Oas1a 2'-5'-oligoadenylate synthase 1A, Mus musculus [P11928]

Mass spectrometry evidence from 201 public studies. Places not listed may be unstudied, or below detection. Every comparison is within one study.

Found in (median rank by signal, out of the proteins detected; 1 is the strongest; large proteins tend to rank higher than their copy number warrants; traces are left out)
* bone marrow-derived dendritic cells	rank 71 of 2600 (1 study)
* bone marrow-derived dendritic cells (Mus musculus with Murine coronavirus)	rank 140 of 2600 (1 study)
* N9 microglia	rank 370 of 6300 (1 study)
* spinal cord macrophages	rank 850 of 8400 (1 study)
* Hoxb8-derived macrophages	rank 690 of 5100 (2 studies, 410 to 970)
* intestinal epithelial cells	rank 840 of 7300 (1 study)
* cultured microglia	rank 890 of 7000 (1 study)
* preosteoclasts	rank 820 of 5600 (1 study)
* liver-recruited macrophages	rank 770 of 4600 (1 study)
* colon epithelium (Mus musculus with Citrobacter rodentium)	rank 950 of 6300 (1 study)
* colon epithelial cells	rank 1100 of 5800 (4 studies, 630 to 1200)
* peritoneal macrophages	rank 1200 of 6800 (1 study)
* bone marrow-derived macrophages	rank 1000 of 4800 (10 studies, middle half 760 to 1100)
* immortalized bone marrow-derived macrophages	rank 960 of 4400 (5 studies, 490 to 2200)
* gonadal white adipocytes	rank 1300 of 7600 (1 study)
* jejunum	rank 1300 of 7600 (2 studies, 630 to 2000)
* pericytes	rank 1100 of 5000 (1 study)
* lung neutrophils	rank 1000 of 4200 (1 study)
* RAW264.7 cells (Mus musculus with Streptococcus suis)	rank 950 of 2800 (1 study)
* RAW264.7 cells	rank 1300 of 5100 (4 studies, 1000 to 2200)
* splenic red pulp macrophages	rank 1600 of 6400 (1 study)
* large intestine	rank 1700 of 7300 (1 study)
* fetal liver HSPCs	rank 1300 of 3800 (1 study)
* liver sinusoidal endothelial cells	rank 1700 of 6500 (1 study)
* colon	rank 1300 of 3700 (10 studies, middle half 1000 to 1600)
* dorsal root ganglion macrophages	rank 910 of 1900 (1 study)
* fibroblasts	rank 1500 of 4800 (1 study)
* bone marrow inflammatory monocytes	rank 1800 of 6700 (1 study)
* ML-1 cells	rank 1900 of 7000 (1 study)
* liver endothelial cells	rank 1500 of 4100 (1 study)
* microglia	rank 1600 of 4400 (4 studies, 530 to 3600)
* blood myeloid cells	rank 1900 of 6000 (1 study)
* BV-2 cells	rank 2000 of 6200 (3 studies, 1400 to 2500)
* intestinal crypts	rank 1600 of 3800 (2 studies, 1400 to 1900)
* cortical thymic epithelial cells	rank 1500 of 2900 (1 study)
* gastric epithelial cells	rank 1800 of 4400 (1 study)
* distal colon	rank 2100 of 6000 (1 study)
* glomerular endothelial cells	rank 1700 of 4000 (1 study)
* AML cells	rank 2100 of 5600 (1 study)
* proximal colon	rank 2200 of 5900 (1 study)
* small intestine	rank 2200 of 6000 (2 studies, 1800 to 2600)
* bone marrow neutrophils	rank 1900 of 4100 (2 studies, 1200 to 2500)
* immortalized macrophages	rank 1700 of 3400 (2 studies, 920 to 2500)
* cecum	rank 1900 of 4200 (1 study)
* pluripotent stem cells	rank 2500 of 7000 (1 study)
* marginal zone B cells	rank 2200 of 4900 (1 study)
* splenic marginal zone B cells	rank 2200 of 4900 (1 study)
* J774A.1 cells	rank 2500 of 5900 (1 study)
* brain endothelial cells	rank 2400 of 5500 (3 studies, 1900 to 2900)
* leukemia stem cells	rank 2600 of 6100 (2 studies, 2400 to 2900)
* osteoclasts	rank 2000 of 3400 (1 study)
* skin fibroblasts	rank 2600 of 5400 (1 study)
* bone marrow monocytes	rank 2300 of 4100 (1 study)
* ileum	rank 2800 of 6100 (1 study)
* thymus	rank 3200 of 7900 (2 studies, 2800 to 3700)
* Ba/F3 cells	rank 2700 of 5300 (2 studies, 2300 to 3100)
* peritoneal exudate cells	rank 2600 of 4700 (1 study)
* hepatocytes	rank 3200 of 7100 (2 studies, 2000 to 4300)
* IMG microglial cells	rank 3300 of 7700 (2 studies, 3200 to 3500)
* CD4+ T cells	rank 3200 of 7100 (3 studies, 2800 to 4300)
* B cells	rank 2700 of 4700 (2 studies, 1700 to 3700)
* embryonic stem cells	rank 2800 of 5100 (10 studies, middle half 2700 to 2900)
* stomach	rank 3500 of 7700 (3 studies, 3300 to 5800)
* spleen	rank 3200 of 6300 (10 studies, middle half 2500 to 3500)
* Paneth cells	rank 2700 of 4600 (1 study)
* cancer-associated fibroblasts	rank 3000 of 5500 (1 study)
* lung tumor	rank 3100 of 5500 (1 study)
* CD8+ T cells	rank 3200 of 6100 (4 studies, 2100 to 3600)
* colon (Mus musculus with Citrobacter rodentium)	rank 2900 of 4700 (1 study)
* activated B cells	rank 3700 of 7800 (2 studies, 3000 to 4400)
* pelvis	rank 3400 of 6100 (1 study)
* cortical neurons	rank 3200 of 5400 (1 study)
* T cells	rank 3500 of 6100 (1 study)
* lineage-negative bone marrow cells	rank 2800 of 4000 (1 study)
* Paneth cells (Mus musculus with Salmonella enterica)	rank 3100 of 4600 (1 study)
* kidney glomerulus	rank 4300 of 8800 (1 study)
* liver	rank 3900 of 7200 (16 studies, middle half 3200 to 4300)
* diaphragm	rank 3600 of 6100 (1 study)
* spleen B cells	rank 3600 of 5900 (2 studies, 3200 to 3900)
* mIMCD-3 cells	rank 3200 of 4700 (1 study)
* CGR8 cells	rank 3700 of 6000 (1 study)
* gastruloids	rank 3300 of 5000 (1 study)
* lung	rank 3800 of 6600 (7 studies, 1800 to 6400)
* intestine	rank 4300 of 7800 (2 studies, 4100 to 4500)
* forearm bone	rank 3900 of 6400 (1 study)
* visceral adipose tissue	rank 4600 of 8700 (1 study)
* subcutaneous adipose tissue	rank 4600 of 8700 (1 study)
* bone marrow	rank 4400 of 7600 (2 studies, 2800 to 5900)
* Hepa 1-6 cells	rank 4400 of 7800 (1 study)
* embryonic fibroblasts	rank 4400 of 7700 (5 studies, 1400 to 4800)
* glomerulus	rank 4500 of 7400 (2 studies, 3700 to 5300)
* femur	rank 4200 of 6200 (1 study)
* hepatoma cells	rank 5100 of 8600 (1 study)
* kidney	rank 4500 of 6700 (3 studies, 2800 to 5400)
* brown adipose tissue	rank 5200 of 7900 (1 study)
* blood progenitor cells	rank 5700 of 8300 (1 study)

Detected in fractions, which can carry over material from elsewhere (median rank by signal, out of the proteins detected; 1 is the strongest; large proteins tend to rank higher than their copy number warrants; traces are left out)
* RAW264.7 cells, phagosomes	rank 240 of 2800 (1 study)
* J774 macrophages, light membranes	rank 570 of 3100 (1 study)
* MH-S cells, extracellular vesicles	rank 950 of 4300 (1 study)
* bone marrow, membranes	rank 1500 of 8500 (1 study)
* gonadal white adipocytes, culture medium	rank 1500 of 6900 (1 study)
* brain microvessels, microvascular fragments	rank 2300 of 9100 (1 study)

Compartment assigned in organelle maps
* endoplasmic reticulum and golgi apparatus	E14TG2a cells

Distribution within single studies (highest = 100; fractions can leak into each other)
* glomerular endothelial cells 100, mesangial cells 22
* cultured microglia 100, BV-2 cells 17, microglia 2
* large intestine 100, small intestine 81, bone marrow 45, stomach 42, down to lung 24
* fractions of 4T1 cells: small extracellular vesicles 100, large extracellular vesicles 86, 2800 g pellet 49, blebbisomes 32, down to motile vesicles 10

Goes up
* splenic follicular B cells from mice, sorted and activated in culture with anti-IgM and IL-4 for 24 h | Myc knockout vs control | 1.8× (n=3)
* primary B cells from mouse lymph nodes, activated in culture | LPS + IL-4 stimulation vs naive | 6.7× (n=3)
* primary B cells from mouse lymph nodes | MYCi361 vs untreated, both activated | 1.9× (n=3)
* CD19+ B cells sorted from lymph nodes of adult C57BL/6 mice | LPS and IL-4 (24 h) vs naive | 3.9× (n=3)
* membrane fraction of bone marrow cells from INR leukemic mice cultured ex vivo | methyl beta-cyclodextrin (24 h) vs vehicle | 1.6× (n=3)
* cytoplasmic fraction of bone marrow cells from INR leukemic mice co-cultured with bone marrow endothelial cells | Compound 27 Elovl1 inhibitor (5 days) vs vehicle | 2.3× (n=3)
* membrane fraction of bone marrow cells from INR leukemic mice co-cultured with bone marrow endothelial cells | Compound 27 Elovl1 inhibitor (7 days) vs vehicle | 1.8× (n=3)
* bone marrow-derived macrophages from mice | LPS (48 h) vs untreated, wild type | 2.1× (n=3)
* bone marrow-derived macrophages differentiated in vitro with M-CSF from C57BL/6J mice | LPS (10 ng/ml, 24 h) vs untreated | 2.2× (n=4)
* brown adipose tissue of adult mice | germline Ucp1 knockout vs wild type | 1.4× (n=8)
* interscapular brown adipose tissue of mice | high-fat diet vs normal chow diet | 2.3× (n=4)
* cultured Kras-driven mouse cancer cells (PMXS vector control line) | 24 h starvation vs untreated | 1.4× (n=3)
* EpCAM+ colonic epithelial cells sorted from distal colon of C57BL/6 mice | C. rodentium-attached vs non-attached cells, wild-type infection at 6 dpi | 1.4× (n=3)
* distal colon of mice | treated vs untreated | 1.7× (n=8)
* immortalized mouse embryonic fibroblasts | Clpp knockout vs control, both with non-targeting siRNA | quantified only in CLPP KO (n=3)
* immortalized mouse embryonic fibroblasts | Clpp knockout plus Lonp1 knockdown vs control | quantified only in CLPP KO + LONP1 KD (n=3)
* 46C mouse embryonic stem cells | 2i + LIF medium vs serum + LIF medium | 2.3× (n=2)
* epididymal visceral white adipose tissue of mice | 8 weeks high-fat diet vs 8 weeks regular chow | quantified only in HFD 8 wk (n=5)
* sorted Lin-Sca1+c-Kit+ hematopoietic stem and progenitor cells from E16.5 fetal liver of mice | Becn1 knockout vs wild type, E16.5 | 14× (n=3)
* immortalized adult-derived mouse microglial (IMG) cells | LPS (24 h) vs untreated, in wild type cells | 3.9× (n=3)
* immortalized adult-derived mouse microglial (IMG) cells | LPS (24 h) vs untreated, in Kdm5b knockout cells | 4.1× (n=3)
* immortalized bone-marrow-derived macrophages from mice | Pam3CSK4 (100 ng/mL, 6 h) vs untreated | 1.9× (n=3)
* immortalized bone-marrow-derived macrophages from mice | extracellular Kdo2-lipid A (1 ng/mL, 24 h) vs untreated | 1.8× (n=3)
* immortalized bone-marrow-derived macrophages from mice | Pam3CSK4 priming then transfected Kdo2-lipid A vs untreated | 2.2× (n=3)
* immortalized bone-marrow-derived macrophages from mice | Pam3CSK4 priming then transfected lipid IVa vs untreated | 1.9× (n=3)
* immortalized mouse macrophages (wild type) | LPS (24 h) vs untreated | 2.5× (n=3)
* immortalized mouse macrophages with CRISPR MARCKS knockout | LPS (24 h) vs untreated, in MARCKS knockout cells | 2.1× (n=3)
* J774.2 mouse macrophage cells | Mycobacterium tuberculosis infection (MOI 5, 24 h) vs uninfected | 1.9× (n=3)
* kidney of C57BL/6J mice | 4 weeks vs 1 week of age | 5.3× (n=10)
* kidney of adult male C57BL/6 mice | sepsis-associated acute kidney injury vs sepsis without kidney injury, both 24 h after LPS | 1.7× (n=6)
* kidney of mice with hepatocyte-specific Uox deletion and control mice | liver-specific Uox knockout vs control | 1.8× (n=6)
* Lin-negative leukemia stem cells sorted from spleens of leukemic mice | Slc6a6 (TauT) knockout vs wild type | 1.8× (n=5)
* mitochondria isolated from liver of adult C3H/HeJ mice | DEN-induced tumor vs saline-treated liver | 31× (n=8)
* mitochondria isolated from liver of adult C3H/HeJ mice | DEN-induced tumor vs nontumor tissue of DEN-treated mice | 2.9× (n=9)
* liver of mice | CDAHFD vs regular chow | 2.3× (n=6)
* liver of male C57BL/6 mice | CCl4 vs olive oil control | 2× (n=3)
* liver of mice | HPRT1 DsiRNA lipid nanoparticles vs no lipid nanoparticles, LDLR knockout | 5.5× (n=3)
* livers of adult female mice after 24 h fasting | hepatocyte Tsc1 knockout with RagA GTP vs wild type | 1.4× (n=4)
* liver of adult mice fed a high-fat, high-fructose, high-cholesterol (HFFC) diet | arachidonic acid-rich ARASCO oil diet vs standard HFFC diet, in Faah S268D knock-in mice | 2× (n=7)
* cytoplasmic fraction of livers from 3-month-old C57BL/6 mice | hepatocyte-specific Atg7 knockout vs control | 50×
* cytoplasmic fraction of livers from 3-month-old C57BL/6 mice | hepatocyte Atg7 knockout with p62 S351A vs control | 29×
* cytoplasmic fraction of livers from 3-month-old C57BL/6 mice | hepatocyte Atg7 knockout with p62 T352A vs control | 29×
* liver of mice | high-fat diet vs normal chow diet | 2× (n=8)
* lung tissue of mice | bleomycin vs saline, in Vcan heterozygous mice | 4.9× (n=3)
* lung of adult C57BL/6J mice | bleomycin (21 days) vs PBS, in wild type | 1.3× (n=3)
* mouse macrophages in culture | Neisseria OMVs (50 µg/mL, 24 h) vs PBS | 2.7× (n=3)
* macrophages differentiated in culture from mouse Hoxb8 progenitors with M-CSF | LPS (100 ng/ml, 24 h) vs untrained | 2.4× (n=4)
* macrophages differentiated in culture from mouse Hoxb8 progenitors with M-CSF | poly(I:C) (10 µg/ml, 24 h) vs untrained | 2.5× (n=4)
* cultured primary mouse mast cells | IL-4 vs untreated | 2.1× (n=4)
* cultured primary mouse mast cells | IgE and IL-4 vs untreated | 2× (n=4)
* cultured primary mouse mast cells | IgE and IL-33 vs untreated | 1.5× (n=4)
* cultured primary mouse mast cells | IL-4 and IL-33 vs untreated | 3.2× (n=4)
* cultured primary mouse mast cells | IgE, IL-4 and IL-33 vs untreated | 2.6× (n=4)
* CD11b-positive microglia isolated from cerebrum of mice | APP NL-G-F knock-in vs wild type, 12 months old | 4.4× (n=3)
* acutely isolated (CD11b MACS) microglia from mice | Cln3Δex7/8 homozygous vs control, at 12 months of age | 1.8× (n=4)
* MutuDC dendritic cell line from mouse | CpG vs mock | 66× (n=3)
* MutuDC dendritic cell line from mouse | bafilomycin A1 vs mock | 7.2× (n=3)
* pancreas of mice | cerulein-induced acute pancreatitis vs sham | 2.4× (n=6)
* mouse RAW264.7 macrophage cell line | IFN-γ and LPS (24 h) vs untreated | 2.8× (n=3, technical repeats)
* spleen of C57BL/6J mice | 4 weeks vs 1 week of age | 3.9× (n=10)

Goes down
* primary B cells from mouse lymph nodes | activated vs naive | 4.2× (n=3)
* splenic CD23+ B cells from mice, purified and stimulated in vitro | TLR9 ligand added vs none, in wild-type B cells stimulated with anti-IgM and anti-CD40 | 1.5× (n=4)
* B cells purified from lymph nodes of adult C57BL/6 mice | anti-CD40 (40 h) vs naive | 1.5× (n=3)
* B cells purified from lymph nodes of adult C57BL/6 mice | anti-IgM (40 h) vs naive | 3.7× (n=3)
* B cells purified from lymph nodes of adult C57BL/6 mice | anti-IgM + anti-CD40 (40 h) vs naive | 2.6× (n=3)
* B cells purified from lymph nodes of adult C57BL/6 mice | anti-IgM + anti-CD40 + IL-4 (40 h) vs naive | 1.9× (n=3)
* B cells purified from lymph nodes of adult C57BL/6 mice | anti-IgM + IL-4 (40 h) vs naive | 1.6× (n=3)
* mouse C3H10T1/2 cells | Acly shRNA knockdown vs control | 8.9× (n=3)
* CD8+ T cells from wild-type mice | CD3/CD28 stimulation for 48 h vs not stimulated, Foxk1 knockout | 2.9× (n=4)
* cecum of adult female C57BL/6J mice | germ-free vs conventional microbiota | 3.5× (n=7)
* immortalized mouse embryonic fibroblasts | Lonp1 siRNA knockdown vs non-targeting siRNA, both in Clpp knockout cells | 1.6× (n=3)
* mouse embryonic stem cells (E14TG2a) differentiated towards epiblast-like cells | 72 h of epiblast-like cell induction vs untreated | 3.1× (n=4)
* mouse E14Tg2a embryonic stem cells | serum/LIF steady state vs 2iL ground state | 4.3× (n=3)
* mouse E14Tg2a embryonic stem cells | epiblast-like stem cells (72 h) vs 2iL ground state | quantified only in 2iL ground state (n=3)
* mouse E14Tg2a embryonic stem cells | 2iL to serum/LIF for 1 day vs 2iL | 2.5× (n=3)
* mouse E14Tg2a embryonic stem cells | 2iL to serum/LIF for 3 days vs 2iL | 6.3× (n=3); this study has 5 more such comparisons
* female 1.8 XX mouse embryonic stem cells | XO vs XX wild type | 3.5× (n=6)
* female 1.8 XX mouse embryonic stem cells | Klhl13 and Dusp9 heterozygous deletion vs XX wild type | 1.6× (n=6)
* epiblast-like cells differentiated for 48 h from mouse J1 embryonic stem cells vs naive mouse J1 embryonic stem cells cultured in 2i/LIF | epiblast-like cells (48 h differentiation) vs naive embryonic stem cells, both wild type | 2.6× (n=3)
* mouse embryonic stem cell-derived gastruloids | 48 h vs 0 h | 1.5× (n=3)
* mouse embryonic stem cell-derived gastruloids | 96 h vs 0 h | quantified only in 0 h (n=3)
* mouse embryonic stem cell-derived gastruloids | 120 h vs 0 h | 5.8× (n=3)
* mouse embryonic stem cell-derived gastruloids | 72 h vs 0 h | 5.2× (n=3)
* Hoxb8-immortalized myeloid progenitors from C57BL/6 mice differentiated into macrophages in culture | CCDC134 knockout vs control sgRen | 1.9× (n=4)
* immortalized adult-derived mouse microglial (IMG) cells | Kdm5b knockout pool vs wild type, both with 50 mM ethanol for 24 h | 2.2× (n=3)
* immortalized adult-derived mouse microglial (IMG) cells | Kdm5b knockout pool vs wild type, both with interleukin-4 for 24 h | 1.6× (n=3)
* immortalized adult-derived mouse microglial (IMG) cells | Kdm5b knockout pool vs wild type, both with LPS for 24 h | 1.6× (n=3)
* liver of male C57BL/6 mice | NPLC0393 vs no NPLC0393, both with CCl4 | 1.5× (n=3)
* purified monocytic myeloid-derived suppressor cells differentiated ex vivo from bone marrow of C57BL/6 mice vs ex vivo differentiated bone marrow-derived myeloid cells of C57BL/6 mice cultured in B16F0-MCSF conditioned medium | monocytic MDSC vs TAM | 5.4× (n=3)
* splenic B cells from adult C57BL/6J mice | fluvastatin pre-treatment vs none, both LPS + IL-4 in normal medium | 2.5× (n=4)
* subcutaneous white adipose tissue of adult male C57BL/6 mice | high-fat diet vs control diet | 2.7× (n=6)
* subcutaneous white adipose tissue of male C57BL/6J mice | cold (5 °C) vs thermoneutral (30 °C), 3 weeks | 1.7× (n=5)

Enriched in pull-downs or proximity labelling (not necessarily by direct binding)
* streptavidin pull-downs of biotinylated proteins from BV-2 mouse microglia expressing TurboID alone vs streptavidin pull-downs of biotinylated proteins from untransduced BV-2 mouse microglia | TurboID-expressing cells vs untransduced cells, both with biotin and PBS | quantified only in TurboID PBS (n=3)
* microcystin-LR bead pull-downs from mouse embryonic fibroblasts | microcystin-LR beads vs empty beads, double knockout cells | 3.2× (n=3)
* TurboID streptavidin pull-downs from mouse embryonic fibroblast cells | TurboID pull-down vs general negative control | 2.8× (n=5)

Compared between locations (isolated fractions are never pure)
* extracellular vesicles from mouse 4T1 breast cancer cells | MoVes vs small EVs | 4.9× lower (n=3)
* extracellular vesicles from mouse 4T1 breast cancer cells | MoVes vs large EVs | 5.3× lower (n=3)
* Mus musculus | isolated brain endothelial cells vs full brain tissue | 1.6× higher (n=4)
* Mus musculus | cTECs vs mTECs | 1.5× lower (n=3)
* Mus musculus | mesangial cells vs endothelial cells | 3.8× lower (n=5)
* Mus musculus | pDC vs cDC2 | 3.9× lower (n=4)
* Mus musculus | podocytes vs endothelial cells | quantified only in endothelial (n=5)
* Mus musculus | thymus vs spleen | quantified only in spleen (n=3)

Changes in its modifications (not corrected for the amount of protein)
* Y108 phosphotyrosine (P11928): mouse NMuMG mammary epithelial cells stably expressing the indicated construct | Fgfr2 lacking exon 18 vs full-length Fgfr2 | 4.2× lower (n=3)